Mxra7 – Matrix remodeling associated 7 in Rattus norvegicus

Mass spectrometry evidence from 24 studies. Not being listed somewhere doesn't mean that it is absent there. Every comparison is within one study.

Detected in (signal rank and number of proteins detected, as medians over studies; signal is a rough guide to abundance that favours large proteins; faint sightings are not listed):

- glomerulus  no. 690 of 6200 (1 study)
- bone marrow mesenchymal stromal cells  no. 1600 of 7300 (1 study)
- kidney tubules  no. 1700 of 5900 (1 study)
- PC12 cells  no. 1400 of 3600 (1 study)
- brain  no. 2300 of 6100 (2 studies, 2000 to 2600)
- trigeminal ganglion  no. 2100 of 4800 (1 study)
- hippocampus  no. 2900 of 8500 (2 studies, 850 to 5000)
- cardiomyocytes  no. 2300 of 4700 (2 studies)
- medial prefrontal cortex  no. 2300 of 4500 (1 study)
- atrial cardiomyocytes  no. 2300 of 4400 (1 study)
- heart  no. 2900 of 6500 (2 studies, 1600 to 4200)
- cardiac fibroblasts  no. 1900 of 2800 (1 study)
- cerebellum molecular layer  no. 2700 of 5100 (1 study)
- R28 cells  no. 2500 of 4200 (1 study)
- kidney  no. 3400 of 7600 (2 studies, 1900 to 5000)
- cerebral cortex  no. 2500 of 3900 (1 study)
- nucleus accumbens  no. 3300 of 5900 (2 studies, 2400 to 4200)
- cultured neuronal cells  no. 3600 of 6300 (1 study)
- cerebellar white matter  no. 3200 of 4900 (1 study)
- spinal cord  no. 4800 of 7100 (1 study)

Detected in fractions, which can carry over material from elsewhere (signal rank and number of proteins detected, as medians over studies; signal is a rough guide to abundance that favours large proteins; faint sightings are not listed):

- L6 myoblasts, membranes  no. 860 of 6200 (1 study)

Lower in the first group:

- 3D spheroid culture vs 2D monolayer culture — primary cells from DMBA-induced mammary tumours of female Wistar rats, expanded in culture — 1.7x (n=5)

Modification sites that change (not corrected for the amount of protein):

- S160 phosphorylation (M0RA39): DNP vs untreated — differentiated rat L6 myotubes — 3.3x higher (n=4)
- S160 phosphorylation (M0RA39): aripiprazole vs untreated — differentiated rat L6 myotubes — 3.9x higher (n=4)